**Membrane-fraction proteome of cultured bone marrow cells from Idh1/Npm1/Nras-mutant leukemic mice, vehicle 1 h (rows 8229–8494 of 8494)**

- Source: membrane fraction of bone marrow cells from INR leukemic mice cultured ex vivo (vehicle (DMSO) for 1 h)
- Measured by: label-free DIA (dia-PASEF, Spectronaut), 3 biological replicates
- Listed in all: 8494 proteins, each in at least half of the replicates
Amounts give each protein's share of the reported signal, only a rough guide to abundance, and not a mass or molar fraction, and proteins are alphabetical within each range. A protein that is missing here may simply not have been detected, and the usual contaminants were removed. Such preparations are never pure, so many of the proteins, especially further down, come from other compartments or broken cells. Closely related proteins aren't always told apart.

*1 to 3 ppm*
gene	protein
Acsl6	Long-chain-fatty-acid--CoA ligase 6
Als2	Alsin
Amd2/Amd1	S-adenosylmethionine decarboxylase proenzyme 2
Ank1	Ankyrin-1
Arap2	Arf-GAP with Rho-GAP domain, ANK repeat and PH domain-containing protein 2
Armc5	Armadillo repeat-containing protein 5
Atp6v1g2	V-type proton ATPase subunit G 2
Bpgm	Bisphosphoglycerate mutase
Ccdc14	Coiled-coil domain-containing protein 14
Ccdc71	Coiled-coil domain-containing protein 71
Cdadc1	Cytidine and dCMP deaminase domain-containing protein 1
Chac2	Putative glutathione-specific gamma-glutamylcyclotransferase 2
Cmtr2	Cap-specific mRNA (nucleoside-2'-O-)-methyltransferase 2
Cntrob	Centrobin
Cptp	Ceramide-1-phosphate transfer protein
Ctnnd2	Catenin delta-2
Dcaf12	DDB1- and CUL4-associated factor 12
Ddx11	ATP-dependent DNA helicase DDX11
Disp1	Protein dispatched homolog 1
Dysf	Dysferlin
Egfl7	Epidermal growth factor-like protein 7
Fbxo21	F-box only protein 21
Fbxo5	F-box only protein 5
Gdpgp1	GDP-D-glucose phosphorylase 1
Hoxb8	Homeobox protein Hox-B8
Ift20	Intraflagellar transport protein 20 homolog
Kif3a	Kinesin-like protein KIF3A
Klhl2	Kelch-like protein 2
Klhl22	Kelch-like protein 22
Klhl26	Kelch-like protein 26
Lama1	Laminin subunit alpha-1
Lrr1	Leucine-rich repeat protein 1
Lrrcc1	Leucine-rich repeat and coiled-coil domain-containing protein 1
Maf1	Repressor of RNA polymerase III transcription MAF1 homolog
Map3k4	Mitogen-activated protein kinase kinase kinase 4
Marchf8	E3 ubiquitin-protein ligase MARCHF8
Marco	Macrophage receptor MARCO
Mcph1	Microcephalin
Med21	Mediator of RNA polymerase II transcription subunit 21
Med29	Mediator of RNA polymerase II transcription subunit 29
Mtcl2	Microtubule cross-linking factor 2
Mtrr	Methionine synthase reductase
Ndor1	NADPH-dependent diflavin oxidoreductase 1
Nudt17	m7GpppN-mRNA hydrolase NUDT17
P33monox	Putative monooxygenase p33MONOX
P4htm	Transmembrane prolyl 4-hydroxylase
Pcgf2	Polycomb group RING finger protein 2
Pde8a	High affinity cAMP-specific and IBMX-insensitive 3',5'-cyclic phosphodiesterase 8A
Pdlim4	PDZ and LIM domain protein 4
Pear1	Platelet endothelial aggregation receptor 1
Pip5k1b	Phosphatidylinositol 4-phosphate 5-kinase type-1 beta
Plk4	Serine/threonine-protein kinase PLK4
Plod2	Procollagen-lysine,2-oxoglutarate 5-dioxygenase 2
Prdm15	PR domain zinc finger protein 15
Prkca	Protein kinase C alpha type
Q8VCE4	Uncharacterized protein C9orf40 homolog
Rasal1	RasGAP-activating-like protein 1
Rlig1	RNA ligase 1
Rnf135	E3 ubiquitin-protein ligase RNF135
Rnf138	E3 ubiquitin-protein ligase RNF138
Rps6kc1	Ribosomal protein S6 kinase delta-1
Rtn4r	Reticulon-4 receptor
Rundc1	RUN domain-containing protein 1
Sfi1	Protein SFI1 homolog
Sh2b3	SH2B adapter protein 3
Ska3	SKA complex subunit 3
Skp2	S-phase kinase-associated protein 2
Slc22a15	Solute carrier family 22 member 15
Slc35d1	Nucleotide sugar transporter SLC35D1
Sprtn	DNA-dependent metalloprotease SPRTN
Spry2	Protein sprouty homolog 2
Stoml1	Stomatin-like protein 1
Syn2	Synapsin-2
Tbc1d4	TBC1 domain family member 4
Tcp11l2	T-complex protein 11-like protein 2
Tmem276	Transmembrane protein 276
Trio	Triple functional domain protein
Trmt2b	tRNA (uracil-5-)-methyltransferase homolog B
Tsr3	18S rRNA aminocarboxypropyltransferase
Tuft1	Tuftelin
Xbp1	X-box-binding protein 1
Zbtb22	Zinc finger and BTB domain-containing protein 22
Zbtb33	Transcriptional regulator Kaiso
Zc3h12d	Probable ribonuclease ZC3H12D
Zfp292	Zinc finger protein 292
Znf318	Zinc finger protein 318
Znf394	Zinc finger protein 394
Znf568	Zinc finger protein 568

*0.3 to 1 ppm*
gene	name
Abhd18	Protein ABHD18
Abl1	Tyrosine-protein kinase ABL1
Afap1	Actin filament-associated protein 1
Amot	Angiomotin
Angel1	Protein angel homolog 1
Arhgap21	Rho GTPase-activating protein 21
Arhgap6	Rho GTPase-activating protein 6
Atg13	Autophagy-related protein 13
Atxn7	Ataxin-7
Bmal1	Basic helix-loop-helix ARNT-like protein 1
Btrc	F-box/WD repeat-containing protein 1A
Ca12	Carbonic anhydrase 12
Camk2b	Calcium/calmodulin-dependent protein kinase type II subunit beta
Cass4	Cas scaffolding protein family member 4
Casz1	Zinc finger protein castor homolog 1
Cbx6	Chromobox protein homolog 6
Ccdc186	Coiled-coil domain-containing protein 186
Ccdc77	Coiled-coil domain-containing protein 77
Ccdc82	Coiled-coil domain-containing protein 82
Ccnt2	Cyclin-T2
Ccp110	Centriolar coiled-coil protein of 110 kDa
Cd22	B-cell receptor CD22
Cdc7	Cell division cycle 7-related protein kinase
Cenpm	Centromere protein M
Cenpu	Centromere protein U
Cep97	Centrosomal protein of 97 kDa
Clock	Circadian locomoter output cycles protein kaput
Col6a1	Collagen alpha-1(VI) chain
Cspp1	Centrosome and spindle pole associated protein 1
Cuedc1	CUE domain-containing protein 1
Ddah1	N(G),N(G)-dimethylarginine dimethylaminohydrolase 1
Dip2a	Disco-interacting protein 2 homolog A
Dnajc18	DnaJ homolog subfamily C member 18
Ehbp1	EH domain-binding protein 1
Eif4ebp2	Eukaryotic translation initiation factor 4E-binding protein 2
Enox2	Ecto-NOX disulfide-thiol exchanger 2
Erc1	ELKS/Rab6-interacting/CAST family member 1
Eya1	Protein phosphatase EYA1
Fblim1	Filamin-binding LIM protein 1
Fbn1	Fibrillin-1
Fggy	FGGY carbohydrate kinase domain-containing protein
Fhip2b	FHF complex subunit HOOK-interacting protein 2B
Fmo1	Flavin-containing monooxygenase 1
Frmd4a	FERM domain-containing protein 4A
Frmd6	FERM domain-containing protein 6
Gab3	GRB2-associated-binding protein 3
Gask1b	Golgi-associated kinase 1B
Gata2	Endothelial transcription factor GATA-2
Gdf15	Growth/differentiation factor 15
Gid4	Glucose-induced degradation protein 4 homolog
Gin1	Gypsy retrotransposon integrase-like protein 1
Grcc10	Protein C10
Gzma	Granzyme A
Hgf	Hepatocyte growth factor
Hif1an	Hypoxia-inducible factor 1-alpha inhibitor
Hinfp	Histone H4 transcription factor
Hipk1	Homeodomain-interacting protein kinase 1
Hmgn1	Non-histone chromosomal protein HMG-14
Hrob	Homologous recombination OB-fold protein
Hspb1	Heat shock protein beta-1
Hyls1	Centriolar and ciliogenesis-associated protein HYLS1
Ifit2	Interferon-induced protein with tetratricopeptide repeats 2
Inhba	Inhibin beta A chain
Insig2	Insulin-induced gene 2 protein
Irs2	Insulin receptor substrate 2
Jade3	Protein Jade-3
Kdm8	Bifunctional peptidase and arginyl-hydroxylase JMJD5
Kifap3	Kinesin-associated protein 3
Krcc1	Lysine-rich coiled-coil protein 1
Lmbr1l	Protein LMBR1L
Lmo4	LIM domain transcription factor LMO4
Ly6g5b	Lymphocyte antigen 6 complex locus protein G5b
Mapk6	Mitogen-activated protein kinase 6
Marchf7	E3 ubiquitin-protein ligase MARCHF7
Mastl	Serine/threonine-protein kinase greatwall
Mdm2	E3 ubiquitin-protein ligase Mdm2
Megf8	Multiple epidermal growth factor-like domains protein 8
Mfsd13a	Transmembrane protein 180
Mme	Neprilysin
Mtnap1	Mitochondrial nucleoid-associated protein 1
Myo9a	Unconventional myosin-IXa
Myom3	Myomesin-3
Nacc2	Nucleus accumbens-associated protein 2
Naip7	Baculoviral IAP repeat-containing protein 1g
Nav1	Neuron navigator 1
Net1	Neuroepithelial cell-transforming gene 1 protein
Nfe2l2	Nuclear factor erythroid 2-related factor 2
Nlrc5	Protein NLRC5
Optn	Optineurin
Pank1	Pantothenate kinase 1
Pbx3	Pre-B-cell leukemia transcription factor 3
Pdik1l	Serine/threonine-protein kinase PDIK1L
Phtf2	Protein PHTF2
Pias3	E3 SUMO-protein ligase PIAS3
Pitpnm2	Membrane-associated phosphatidylinositol transfer protein 2
Plcg1	1-phosphatidylinositol 4,5-bisphosphate phosphodiesterase gamma-1
Pof1b	Protein POF1B
Ppard	Peroxisome proliferator-activated receptor delta
Pzp	Pregnancy zone protein
Q9D2X8	Uncharacterized protein C8orf76 homolog
Reck	Reversion-inducing cysteine-rich protein with Kazal motifs
Reps2	RalBP1-associated Eps domain-containing protein 2
Rgs12	Regulator of G-protein signaling 12
Rilpl1	RILP-like protein 1
Rnf19a	E3 ubiquitin-protein ligase RNF19A
Rnf8	E3 ubiquitin-protein ligase RNF8
Rtel1	Regulator of telomere elongation helicase 1
Rwdd2a	RWD domain-containing protein 2A
Sash1	SAM and SH3 domain-containing protein 1
Scarf1	Scavenger receptor class F member 1
Selenop	Selenoprotein P
Simc1	SUMO-interacting motif-containing protein 1
Slco4c1	Solute carrier organic anion transporter family member 4C1
Smtn	Smoothelin
Snapc3	snRNA-activating protein complex subunit 3
Snx21	Sorting nexin-21
Sp4	Transcription factor Sp4
Spata2	Spermatogenesis-associated protein 2
Spata6	Spermatogenesis-associated protein 6
Spice1	Spindle and centriole-associated protein 1
Spring1	SREBP regulating gene protein
Srgap3	SLIT-ROBO Rho GTPase-activating protein 3
Srr	Serine racemase
Ss18l2	SS18-like protein 2
Ssh1	Protein phosphatase Slingshot homolog 1
Ssna1	Microtubule nucleation factor SSNA1
Stau2	Double-stranded RNA-binding protein Staufen homolog 2
Stk40	Serine/threonine-protein kinase 40
Syn1	Synapsin-1
Tcf19	Transcription factor 19-like protein
Tcp11l1	T-complex protein 11-like protein 1
Tent4a	Terminal nucleotidyltransferase 4A
Tlr11	Toll-like receptor 11
Tlr5	Toll-like receptor 5
Tmem163	Transmembrane protein 163
Tmem50a	Transmembrane protein 50A
Tnfaip1	BTB/POZ domain-containing adapter for CUL3-mediated RhoA degradation protein 2
Tomm6	Mitochondrial import receptor subunit TOM6 homolog
Trdmt1	tRNA (cytosine(38)-C(5))-methyltransferase
Trmo	tRNA (adenine(37)-N6)-methyltransferase
Tspan5	Tetraspanin-5
Ttc4	Tetratricopeptide repeat protein 4
Tubgcp5	Gamma-tubulin complex component 5
Usp11	Ubiquitin carboxyl-terminal hydrolase 11
Usp46	Ubiquitin carboxyl-terminal hydrolase 46
Vangl2	Vang-like protein 2
Vps54	Vacuolar protein sorting-associated protein 54
Wrap73	WD repeat-containing protein WRAP73
Xylb	Xylulose kinase
Zbtb43	Zinc finger and BTB domain-containing protein 43
Zbtb44	Zinc finger and BTB domain-containing protein 44
Zbtb45	Zinc finger and BTB domain-containing protein 45
Zfp26	Zinc finger protein 26
Zfp37	Zinc finger protein 37
Zfp62	Zinc finger protein 62
Znf18	Zinc finger protein 18
Znf428	Zinc finger protein 428
Znf496	Zinc finger protein 496
Znf518b	Zinc finger protein 518B
Znf628	Zinc finger protein 628
Znf691	Zinc finger protein 691
Znf692	Zinc finger protein 692
Znf768	Zinc finger protein 768
Zranb3	DNA annealing helicase and endonuclease ZRANB3

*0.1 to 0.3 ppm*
gene	protein_name
Cdk18	Cyclin-dependent kinase 18
Cpap	Centrosomal P4.1-associated protein
Foxn3	Forkhead box protein N3
Gas6	Growth arrest-specific protein 6
Kif24	Kinesin-like protein KIF24
Lgi3	Leucine-rich repeat LGI family member 3
Map6	Microtubule-associated protein 6
Mtf1	Metal regulatory transcription factor 1
Phf1	PHD finger protein 1
Slc16a7	Monocarboxylate transporter 2
Slc41a2	Solute carrier family 41 member 2
Smyd4	Protein-lysine N-methyltransferase SMYD4
Trdn	Triadin
Zscan12	Zinc finger and SCAN domain-containing protein 12